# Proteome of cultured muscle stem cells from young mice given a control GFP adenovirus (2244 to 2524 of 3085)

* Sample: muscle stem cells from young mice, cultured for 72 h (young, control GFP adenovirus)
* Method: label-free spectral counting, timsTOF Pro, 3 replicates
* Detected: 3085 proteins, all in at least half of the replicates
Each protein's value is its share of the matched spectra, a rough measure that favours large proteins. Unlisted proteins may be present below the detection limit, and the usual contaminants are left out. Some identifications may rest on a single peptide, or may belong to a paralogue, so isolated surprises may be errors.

| Rank | Gene name | Accession | Amount (ppm) | Seen in |
| --- | --- | --- | --- | --- |
| 2244 | Pspc1 | Q8R326 | 66 | 3/3 |
| 2245 | Nmt2 | O70311 | 66 | 3/3 |
| 2246 | Tgoln1 | Q62313 | 66 | 3/3 |
| 2247 | Parn | Q8VDG3 | 66 | 3/3 |
| 2248 | Luc7l | Q9CYI4 | 66 | 3/3 |
| 2249 | Ltn1 | Q6A009 | 65 | 2/3 |
| 2250 | Arfgef2 | A2A5R2 | 65 | 2/3 |
| 2251 | Fbxo30 | Q8BJL1 | 65 | 2/3 |
| 2252 | Chrng | P04760 | 65 | 2/3 |
| 2253 | Gcsh | Q91WK5 | 65 | 2/3 |
| 2254 | Sypl1 | O09117 | 65 | 2/3 |
| 2255 | Ndufb6 | Q3UIU2 | 64 | 2/3 |
| 2256 | Wbp2 | P97765 | 64 | 3/3 |
| 2257 | Ankrd1 | Q9CR42 | 64 | 3/3 |
| 2258 | Txlna | Q6PAM1 | 64 | 3/3 |
| 2259 | Uqcrh | P99028 | 64 | 3/3 |
| 2260 | Sbds | P70122 | 64 | 3/3 |
| 2261 | Atp6v1g1 | Q9CR51 | 64 | 3/3 |
| 2262 | Zswim8 | Q3UHH1 | 64 | 3/3 |
| 2263 | Sptlc2 | P97363 | 64 | 3/3 |
| 2264 | Rabep1 | O35551 | 64 | 3/3 |
| 2265 | Mef2a/Mef2d/Mef2c | Q60929 | 64 | 3/3 |
| 2266 | Atg7 | Q9D906 | 64 | 3/3 |
| 2267 | Pex5 | O09012 | 64 | 3/3 |
| 2268 | Stx5 | Q8K1E0 | 64 | 3/3 |
| 2269 | Armc10 | Q9D0L7 | 64 | 3/3 |
| 2270 | Ca2 | P00920 | 64 | 3/3 |
| 2271 | Aga | Q64191 | 64 | 3/3 |
| 2272 | Heatr3 | Q8BQM4 | 64 | 3/3 |
| 2273 | Tfip11 | Q9ERA6 | 64 | 3/3 |
| 2274 | Lsm1 | Q8VC85 | 64 | 3/3 |
| 2275 | Snrpa | Q62189 | 64 | 3/3 |
| 2276 | Acsl4 | Q9QUJ7 | 64 | 3/3 |
| 2277 | Tmed9 | Q99KF1 | 64 | 3/3 |
| 2278 | Npl | Q9DCJ9 | 64 | 3/3 |
| 2279 | Ndufb8 | Q9D6J5 | 64 | 3/3 |
| 2280 | Ptpn1 | P35821 | 64 | 3/3 |
| 2281 | Drap1 | Q9D6N5 | 64 | 3/3 |
| 2282 | Rpl27a | P14115 | 64 | 3/3 |
| 2283 | Plekha6 | Q7TQG1 | 64 | 3/3 |
| 2284 | Swi5 | Q8K3D3 | 64 | 3/3 |
| 2285 | Dyrk1a | Q61214 | 64 | 3/3 |
| 2286 | Sorbs2 | Q3UTJ2 | 64 | 3/3 |
| 2287 | Eml4 | Q3UMY5 | 64 | 3/3 |
| 2288 | Aatf | Q9JKX4 | 64 | 3/3 |
| 2289 | Pum2 | Q80U58 | 64 | 3/3 |
| 2290 | Wtap | Q9ER69 | 64 | 3/3 |
| 2291 | Prpf39 | Q8K2Z2 | 64 | 3/3 |
| 2292 | Dap | Q91XC8 | 62 | 3/3 |
| 2293 | Gpatch8 | A2A6A1 | 62 | 3/3 |
| 2294 | Ubr5 | Q80TP3 | 62 | 3/3 |
| 2295 | Ptges2 | Q8BWM0 | 62 | 3/3 |
| 2296 | Rbpj | P31266 | 62 | 3/3 |
| 2297 | Osbpl5 | Q9ER64 | 62 | 3/3 |
| 2298 | Eya3 | P97480 | 62 | 3/3 |
| 2299 | Tmx1 | Q8VBT0 | 62 | 3/3 |
| 2300 | Pdcl3 | Q8BVF2 | 62 | 3/3 |
| 2301 | Arhgap28 | Q8BN58 | 62 | 3/3 |
| 2302 | Praf2 | Q9JIG8 | 62 | 3/3 |
| 2303 | Htra2 | Q9JIY5 | 62 | 3/3 |
| 2304 | Mrpl9 | Q99N94 | 62 | 3/3 |
| 2305 | Jmjd6 | Q9ERI5 | 62 | 3/3 |
| 2306 | Pcm1 | Q9R0L6 | 62 | 3/3 |
| 2307 | Nme4 | Q9WV84 | 62 | 3/3 |
| 2308 | Akt2 | Q60823 | 62 | 3/3 |
| 2309 | Elp4 | Q9ER73 | 62 | 3/3 |
| 2310 | Irf2bp2 | E9Q1P8 | 62 | 3/3 |
| 2311 | Ddx47 | Q9CWX9 | 62 | 3/3 |
| 2312 | Gemin5 | Q8BX17 | 62 | 3/3 |
| 2313 | Cog7 | Q3UM29 | 62 | 3/3 |
| 2314 | Nudcd1 | Q6PIP5 | 62 | 3/3 |
| 2315 | Rnpep | Q8VCT3 | 62 | 3/3 |
| 2316 | Bckdha | P50136 | 62 | 3/3 |
| 2317 | Eif2s3y | Q9Z0N2 | 62 | 3/3 |
| 2318 | Emc8 | O70378 | 62 | 3/3 |
| 2319 | Cbr3 | Q8K354 | 62 | 3/3 |
| 2320 | Cyp20a1 | Q8BKE6 | 62 | 3/3 |
| 2321 | Mon2 | Q80TL7 | 62 | 3/3 |
| 2322 | Slc25a11 | Q9CR62 | 62 | 3/3 |
| 2323 | Lin7c/Lin7a | O88952 | 62 | 3/3 |
| 2324 | Rbm4 | Q8C7Q4 | 62 | 3/3 |
| 2325 | Oasl1 | Q8VI94 | 62 | 3/3 |
| 2326 | Rnf2 | Q9CQJ4 | 62 | 2/3 |
| 2327 | Ppp3cb | P48453 | 62 | 2/3 |
| 2328 | Ap4b1 | Q9WV76 | 60 | 2/3 |
| 2329 | Ifit1 | Q64282 | 60 | 2/3 |
| 2330 | Ube2d3/Ube2d2/Ube2d2b | P61079 | 60 | 3/3 |
| 2331 | Larp7 | Q05CL8 | 60 | 3/3 |
| 2332 | Snrpg | P62309 | 60 | 3/3 |
| 2333 | Ddrgk1 | Q80WW9 | 60 | 3/3 |
| 2334 | Surf6 | P70279 | 60 | 3/3 |
| 2335 | Tp53bp1 | P70399 | 60 | 3/3 |
| 2336 | Idh3g | P70404 | 60 | 3/3 |
| 2337 | Rab34 | Q64008 | 60 | 3/3 |
| 2338 | Pef1 | Q8BFY6 | 60 | 3/3 |
| 2339 | Ccnk | O88874 | 60 | 3/3 |
| 2340 | Rab8b | P61028 | 60 | 3/3 |
| 2341 | Cox5b | P19536 | 60 | 3/3 |
| 2342 | Mecp2 | Q9Z2D6 | 60 | 3/3 |
| 2343 | Tia1 | P52912 | 60 | 3/3 |
| 2344 | Glipr2 | Q9CYL5 | 60 | 3/3 |
| 2345 | Nxf1 | Q99JX7 | 60 | 3/3 |
| 2346 | Glyr1 | Q922P9 | 60 | 3/3 |
| 2347 | Ivns1abp | Q920Q8 | 60 | 3/3 |
| 2348 | Nup160 | Q9Z0W3 | 60 | 3/3 |
| 2349 | Mki67 | E9PVX6 | 60 | 3/3 |
| 2350 | Poglut3 | G5E897 | 60 | 3/3 |
| 2351 | Hs2st1 | Q8R3H7 | 60 | 3/3 |
| 2352 | Mtnd5 | P03921 | 60 | 3/3 |
| 2353 | Ctsl | P06797 | 60 | 3/3 |
| 2354 | Kntc1 | Q8C3Y4 | 60 | 3/3 |
| 2355 | Coq5 | Q9CXI0 | 60 | 3/3 |
| 2356 | Ppme1 | Q8BVQ5 | 60 | 3/3 |
| 2357 | Akt1 | P31750 | 60 | 3/3 |
| 2358 | Timm29 | Q8BGX2 | 60 | 3/3 |
| 2359 | Ncs1 | Q8BNY6 | 60 | 3/3 |
| 2360 | Ivd | Q9JHI5 | 60 | 3/3 |
| 2361 | Enpp4 | Q8BTJ4 | 60 | 3/3 |
| 2362 | Rfc2 | Q9WUK4 | 60 | 3/3 |
| 2363 | Atp6v1h | Q8BVE3 | 60 | 3/3 |
| 2364 | Gphn | Q8BUV3 | 60 | 3/3 |
| 2365 | Pc | Q05920 | 60 | 2/3 |
| 2366 | Faf1 | P54731 | 60 | 2/3 |
| 2367 | Mff | Q6PCP5 | 60 | 2/3 |
| 2368 | Dhx8 | A2A4P0 | 60 | 2/3 |
| 2369 | Mrps10 | Q80ZK0 | 60 | 2/3 |
| 2370 | Vcam1 | P29533 | 60 | 2/3 |
| 2371 | Nsd2 | Q8BVE8 | 60 | 2/3 |
| 2372 | Golim4 | Q8BXA1 | 60 | 2/3 |
| 2373 | Capn1 | O35350 | 58 | 3/3 |
| 2374 | Mtcl2 | E1U8D0 | 58 | 3/3 |
| 2375 | Pak1ip1 | Q9DCE5 | 58 | 3/3 |
| 2376 | Naa35 | Q6PHQ8 | 58 | 3/3 |
| 2377 | Mnat1 | P51949 | 58 | 3/3 |
| 2378 | Prpf38a | Q4FK66 | 58 | 3/3 |
| 2379 | Chlsn | Q9CXL3 | 58 | 3/3 |
| 2380 | Prpf38b | Q80SY5 | 58 | 3/3 |
| 2381 | Urod | P70697 | 58 | 3/3 |
| 2382 | Osbpl9 | A2A8Z1 | 58 | 2/3 |
| 2383 | Gtf2b | P62915 | 58 | 2/3 |
| 2384 | Trip10 | Q8CJ53 | 58 | 2/3 |
| 2385 | Htatsf1 | Q8BGC0 | 58 | 2/3 |
| 2386 | Thoc5 | Q8BKT7 | 58 | 2/3 |
| 2387 | Nubpl | Q9CWD8 | 58 | 2/3 |
| 2388 | Myo9b | Q9QY06 | 58 | 2/3 |
| 2389 | Saal1 | Q9D2C2 | 57 | 3/3 |
| 2390 | Vps45 | P97390 | 57 | 3/3 |
| 2391 | P4ha2 | Q60716 | 57 | 3/3 |
| 2392 | Bcat1 | P24288 | 57 | 3/3 |
| 2393 | Bex1 | Q9R224 | 57 | 3/3 |
| 2394 | Spata16 | Q8C636 | 57 | 3/3 |
| 2395 | Tmcc3 | Q8R310 | 57 | 3/3 |
| 2396 | Atpaf2 | Q91YY4 | 57 | 2/3 |
| 2397 | Pkia | P63248 | 57 | 2/3 |
| 2398 | Acp1 | Q9D358 | 57 | 2/3 |
| 2399 | Sephs1 | Q8BH69 | 57 | 2/3 |
| 2400 | Nvl | Q9DBY8 | 56 | 2/3 |
| 2401 | Gnl2 | Q99LH1 | 56 | 2/3 |
| 2402 | Rac1 | P63001 | 56 | 2/3 |
| 2403 | Ccdc88a | Q5SNZ0 | 56 | 2/3 |
| 2404 | Nt5dc3 | Q3UHB1 | 56 | 2/3 |
| 2405 | Itgav | P43406 | 56 | 2/3 |
| 2406 | Snx6 | Q6P8X1 | 56 | 2/3 |
| 2407 | Patl1 | Q3TC46 | 56 | 2/3 |
| 2408 | Wdr18 | Q4VBE8 | 56 | 2/3 |
| 2409 | Gopc | Q8BH60 | 56 | 2/3 |
| 2410 | Iqsec1 | Q8R0S2 | 56 | 2/3 |
| 2411 | Mapre3 | Q6PER3 | 56 | 2/3 |
| 2412 | Cacng1 | O70578 | 56 | 2/3 |
| 2413 | Pja2 | Q80U04 | 56 | 2/3 |
| 2414 | Zyg11b | Q3UFS0 | 55 | 3/3 |
| 2415 | Nif3l1 | Q9EQ80 | 55 | 3/3 |
| 2416 | Uevld | Q3U1V6 | 55 | 3/3 |
| 2417 | Prkacb | P68181 | 55 | 3/3 |
| 2418 | Timm17b | Q9Z0V7 | 55 | 3/3 |
| 2419 | Gpam | Q61586 | 55 | 3/3 |
| 2420 | Pon1 | P52430 | 55 | 3/3 |
| 2421 | Morf4l2 | Q9R0Q4 | 55 | 3/3 |
| 2422 | Clpb | Q60649 | 55 | 3/3 |
| 2423 | Cpn1 | Q9JJN5 | 55 | 3/3 |
| 2424 | Ccny | Q8BGU5 | 55 | 3/3 |
| 2425 | Septin10 | Q8C650 | 55 | 3/3 |
| 2426 | Sec11a | Q9R0P6 | 55 | 3/3 |
| 2427 | Tomm20 | Q9DCC8 | 55 | 3/3 |
| 2428 | Hmg20a | Q9DC33 | 55 | 3/3 |
| 2429 | Smg8 | Q8VE18 | 55 | 3/3 |
| 2430 | Micu2 | Q8CD10 | 55 | 3/3 |
| 2431 | Runx2 | Q08775 | 55 | 3/3 |
| 2432 | Bckdk | O55028 | 55 | 3/3 |
| 2433 | Pus10 | Q9D3U0 | 55 | 3/3 |
| 2434 | Usp34 | Q6ZQ93 | 55 | 3/3 |
| 2435 | Prcp | Q7TMR0 | 55 | 3/3 |
| 2436 | Plpp1 | Q61469 | 55 | 2/3 |
| 2437 | Exoc8 | Q6PGF7 | 54 | 2/3 |
| 2438 | Wasl | Q91YD9 | 54 | 2/3 |
| 2439 | Hk2 | O08528 | 54 | 3/3 |
| 2440 | Pym1 | Q8CHP5 | 54 | 3/3 |
| 2441 | Atp6v1e1 | P50518 | 54 | 3/3 |
| 2442 | Pcca | Q91ZA3 | 54 | 3/3 |
| 2443 | Ptk2 | P34152 | 54 | 3/3 |
| 2444 | Ppp1r10 | Q80W00 | 54 | 3/3 |
| 2445 | Q922M7 | Q922M7 | 54 | 3/3 |
| 2446 | Ctu2 | Q3U308 | 54 | 3/3 |
| 2447 | Dido1 | Q8C9B9 | 54 | 3/3 |
| 2448 | Rab9a | Q9R0M6 | 54 | 3/3 |
| 2449 | Nup35 | Q8R4R6 | 54 | 3/3 |
| 2450 | Atp6ap2 | Q9CYN9 | 54 | 3/3 |
| 2451 | Eci2 | Q9WUR2 | 54 | 3/3 |
| 2452 | Msrb3 | Q8BU85 | 54 | 3/3 |
| 2453 | Trim56 | Q80VI1 | 54 | 3/3 |
| 2454 | Cdk13 | Q69ZA1 | 54 | 3/3 |
| 2455 | Pir | Q9D711 | 54 | 3/3 |
| 2456 | Rprd2 | Q6NXI6 | 54 | 3/3 |
| 2457 | Hbs1l | Q69ZS7 | 54 | 3/3 |
| 2458 | Rpl38 | Q9JJI8 | 54 | 3/3 |
| 2459 | Uqcr11 | Q9CPX8 | 54 | 3/3 |
| 2460 | Filip1l | Q6P6L0 | 54 | 3/3 |
| 2461 | Dennd10 | Q9D8N2 | 54 | 3/3 |
| 2462 | Cdk2ap1 | O35207 | 53 | 3/3 |
| 2463 | Atp13a3 | Q5XF89 | 53 | 3/3 |
| 2464 | Nol7 | Q9D7Z3 | 53 | 3/3 |
| 2465 | Tnks1bp1 | P58871 | 53 | 3/3 |
| 2466 | Tacc2 | Q9JJG0 | 52 | 2/3 |
| 2467 | Nenf | Q9CQ45 | 52 | 2/3 |
| 2468 | Degs1 | O09005 | 52 | 2/3 |
| 2469 | Cog1 | Q9Z160 | 52 | 2/3 |
| 2470 | Sin3b | Q62141 | 52 | 2/3 |
| 2471 | Crebbp | P45481 | 51 | 3/3 |
| 2472 | Gmds | Q8K0C9 | 51 | 3/3 |
| 2473 | Metap1 | Q8BP48 | 51 | 3/3 |
| 2474 | Cnpy4 | Q8BQ47 | 51 | 3/3 |
| 2475 | Pcyt1a/Pcyt1b | P49586 | 51 | 3/3 |
| 2476 | Cdkn2aip | Q8BI72 | 51 | 3/3 |
| 2477 | Elovl5 | Q8BHI7 | 51 | 3/3 |
| 2478 | Myadm | O35682 | 51 | 3/3 |
| 2479 | Tmed4 | Q8R1V4 | 51 | 3/3 |
| 2480 | Serpina10 | Q8R121 | 51 | 3/3 |
| 2481 | Rfc1 | P35601 | 51 | 3/3 |
| 2482 | Fah | P35505 | 51 | 3/3 |
| 2483 | Map1lc3a | Q91VR7 | 51 | 3/3 |
| 2484 | Nob1 | Q8BW10 | 51 | 3/3 |
| 2485 | Gripap1 | Q8VD04 | 51 | 3/3 |
| 2486 | Gtf2f2 | Q8R0A0 | 51 | 3/3 |
| 2487 | Mfge8 | P21956 | 51 | 3/3 |
| 2488 | Sh2b2 | Q9JID9 | 51 | 3/3 |
| 2489 | Tnni2 | P13412 | 51 | 3/3 |
| 2490 | Commd1 | Q8K4M5 | 51 | 3/3 |
| 2491 | Adrm1 | Q9JKV1 | 51 | 3/3 |
| 2492 | Map3k4 | O08648 | 51 | 3/3 |
| 2493 | Akap13 | E9Q394 | 51 | 3/3 |
| 2494 | Wdr11 | Q8K1X1 | 51 | 3/3 |
| 2495 | Thada | A8C756 | 51 | 3/3 |
| 2496 | Pcbp4 | P57724 | 51 | 3/3 |
| 2497 | Mad2l1 | Q9Z1B5 | 51 | 3/3 |
| 2498 | Hspa2 | P17156 | 51 | 3/3 |
| 2499 | Ppp6c | Q9CQR6 | 51 | 3/3 |
| 2500 | Atp7a | Q64430 | 51 | 3/3 |
| 2501 | Ubxn6 | Q99PL6 | 51 | 3/3 |
| 2502 | Qsox2 | Q3TMX7 | 51 | 3/3 |
| 2503 | Exosc3 | Q7TQK4 | 51 | 3/3 |
| 2504 | Kif3b | Q61771 | 51 | 3/3 |
| 2505 | Rpl7l1 | Q9D8M4 | 51 | 3/3 |
| 2506 | Bcap29 | Q61334 | 51 | 3/3 |
| 2507 | Exoc3 | Q6KAR6 | 51 | 3/3 |
| 2508 | Apmap | Q9D7N9 | 51 | 3/3 |
| 2509 | Lypla1 | P97823 | 51 | 3/3 |
| 2510 | Wdr5 | P61965 | 51 | 3/3 |
| 2511 | Gatd1 | Q8BFQ8 | 51 | 3/3 |
| 2512 | Commd8 | Q9CZG3 | 51 | 3/3 |
| 2513 | Ebna1bp2 | Q9D903 | 51 | 3/3 |
| 2514 | Sumo1 | P63166 | 51 | 2/3 |
| 2515 | Phip | Q8VDD9 | 51 | 2/3 |
| 2516 | Sdf2l1 | Q9ESP1 | 51 | 2/3 |
| 2517 | Dimt1 | Q9D0D4 | 51 | 2/3 |
| 2518 | Nipsnap3b | Q9CQE1 | 50 | 3/3 |
| 2519 | Pnkp | Q9JLV6 | 50 | 3/3 |
| 2520 | Smarcc2 | Q6PDG5 | 50 | 3/3 |
| 2521 | Myo5a | Q99104 | 50 | 3/3 |
| 2522 | Arhgef7 | Q9ES28 | 50 | 3/3 |
| 2523 | Mrpl49 | Q9CQ40 | 50 | 3/3 |
| 2524 | Imp3 | Q921Y2 | 50 | 3/3 |